## Mus musculus Dennd2d DENN domain-containing protein 2D [Q91VV4]

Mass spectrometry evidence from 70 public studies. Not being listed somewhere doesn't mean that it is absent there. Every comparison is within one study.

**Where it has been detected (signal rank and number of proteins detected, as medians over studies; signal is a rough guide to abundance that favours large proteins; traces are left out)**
* naive CD8+ T cells — no. 1300 of 4700 (2 studies, 1200 to 1300)
* activated CD4+ T cells — no. 2000 of 4600 (2 studies, 1800 to 2100)
* CD8+ T cells — no. 2500 of 6700 (12 studies, middle half 1800 to 3400)
* lymph node T cells — no. 2700 of 7000 (1 study)
* naive CD4+ T cells — no. 2100 of 3800 (3 studies, 1600 to 2900)
* cytotoxic T cells — no. 2800 of 6700 (4 studies, 2700 to 3600)
* intestine — no. 2300 of 4500 (1 study)
* colon epithelium (Mus musculus with Citrobacter rodentium) — no. 2800 of 6300 (1 study)
* CD4+ T cells — no. 3100 of 7100 (7 studies, 2000 to 3700)
* colon epithelial cells — no. 3200 of 7300 (2 studies, 3100 to 3200)
* intestinal epithelial cells — no. 3200 of 7300 (1 study)
* pancreas — no. 3400 of 7400 (2 studies, 2900 to 3900)
* T-cell blasts — no. 2600 of 4100 (1 study)
* small intestine — no. 3400 of 6900 (1 study)
* bone marrow neutrophils — no. 2800 of 4200 (1 study)
* lung neutrophils — no. 2800 of 4200 (1 study)
* spleen — no. 3800 of 8100 (3 studies, 3700 to 5300)
* T cells — no. 3400 of 6100 (3 studies, 2000 to 3800)
* Th2 cells — no. 3800 of 7200 (2 studies, 2900 to 4600)
* large intestine — no. 3900 of 7300 (1 study)
* MIN6 cells — no. 4300 of 8300 (1 study)
* liver — no. 4400 of 8600 (5 studies, 2500 to 5400)
* colon — no. 4700 of 9400 (2 studies, 3800 to 5500)
* small intestine epithelium — no. 3400 of 4900 (1 study)
* stomach — no. 4200 of 7100 (1 study)
* jejunum — no. 4400 of 7600 (2 studies, 3400 to 5400)
* lung — no. 4600 of 8300 (2 studies, 4500 to 4700)
* proximal colon — no. 3900 of 5900 (1 study)
* γδT17 cells — no. 4000 of 6100 (1 study)
* B cells — no. 4400 of 7000 (2 studies, 4200 to 4600)
* distal colon — no. 4100 of 6000 (1 study)
* bone marrow — no. 4300 of 6200 (1 study)
* splenic red pulp macrophages — no. 4500 of 6400 (1 study)
* BV-2 cells — no. 5200 of 8100 (1 study)
* pancreatic islets — no. 5400 of 8500 (2 studies, 5300 to 5600)

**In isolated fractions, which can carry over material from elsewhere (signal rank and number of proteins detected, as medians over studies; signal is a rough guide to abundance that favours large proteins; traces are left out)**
* T-cell blasts, T-cell immunological synaptosomes — no. 700 of 3300 (1 study)

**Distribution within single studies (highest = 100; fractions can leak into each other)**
* fractions of 4T1 cells: large extracellular vesicles 100, small extracellular vesicles 73, 2800 g pellet 43, blebbisomes 42, down to motile vesicles 39

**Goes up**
* in vitro activated cytotoxic T lymphocytes from mouse, maintained in IL-2 | Usp30 knockout vs wild type, IL-2 maintained | 1.6x (n=4)
* in vitro activated cytotoxic T lymphocytes from mouse, maintained in IL-2 | Usp30 knockout vs wild type, both restimulated with anti-CD3 for 4.5 h | 1.7x (n=4)
* in vitro activated cytotoxic T lymphocytes from mouse, maintained in IL-2 | Usp30 knockout vs wild type, both restimulated with anti-CD3 for 4.5 h plus cycloheximide | 1.7x (n=4)
* spleen of C57BL/6J mice | 4 weeks vs 1 week of age | quantified only in 4 weeks (n=10)
* flow-sorted splenic CD4+ T cells from Plasmodium chabaudi-infected mice at day 6 of infection | activated (CD11a-positive) vs control (CD11a-negative) CD4+ T cells, in wild-type mice | 1.7x (n=3)

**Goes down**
* naive CD4 T cells from mouse lymph nodes, FACS sorted and activated for 20 h on plate-bound anti-CD3 and anti-CD28 | Cmtr1 conditional knockout vs control | 1.3x (n=4)
* primary B cells from mouse lymph nodes | activated vs naive | 2x (n=3)
* CD19+ B cells sorted from lymph nodes of adult C57BL/6 mice | LPS and IL-4 (24 h) vs naive | 1.8x (n=3)
* B cells purified from lymph nodes of adult C57BL/6 mice | anti-CD40 + IL-4 (40 h) vs naive | 3.5x (n=3)
* B cells purified from lymph nodes of adult C57BL/6 mice | anti-IgM (40 h) vs naive | 3.6x (n=3)
* B cells purified from lymph nodes of adult C57BL/6 mice | anti-IgM + anti-CD40 (40 h) vs naive | 5.6x (n=3)
* B cells purified from lymph nodes of adult C57BL/6 mice | anti-IgM + anti-CD40 + IL-4 (40 h) vs naive | 3.7x (n=3)
* B cells purified from lymph nodes of adult C57BL/6 mice | anti-IgM + IL-4 (40 h) vs naive | 3x (n=3)
* EpCAM+ colonic epithelial cells sorted from distal colon of C57BL/6 mice | wild-type C. rodentium-attached cells (6 dpi) vs uninfected | 1.3x (n=3)
* EpCAM+ colonic epithelial cells sorted from distal colon of C57BL/6 mice | CRM12 C. rodentium-attached cells (6 dpi) vs uninfected | 1.4x (n=3)
* mouse MIN6 pancreatic beta-cells | Tmed6 knockdown vs control | 1.7x (n=4)
* pancreatic islets of female mice | beta-cell Vps41 knockout vs floxed control | 1.8x (n=3)
* subcutaneous white adipose tissue of male C57BL/6J mice | cold (5 °C) vs thermoneutral (30 °C), 3 weeks | 1.5x (n=5)

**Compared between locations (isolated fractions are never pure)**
* extracellular vesicles from mouse 4T1 breast cancer cells | MoVes vs small EVs | 1.6x lower (n=3)
* extracellular vesicles from mouse 4T1 breast cancer cells | MoVes vs large EVs | 2.9x lower (n=3)
* Mus musculus T-cell blasts | TIS vs parental cell lysate | 17x higher (n=3)
* Mus musculus T-cell blasts | exosomes vs parental cell lysate | 8.3x higher (n=3)
* Mus musculus T-cell blasts | TIS vs parental cell lysate | 14x higher (n=3)
* Mus musculus T-cell blasts | exosomes vs parental cell lysate | 4.4x higher (n=3)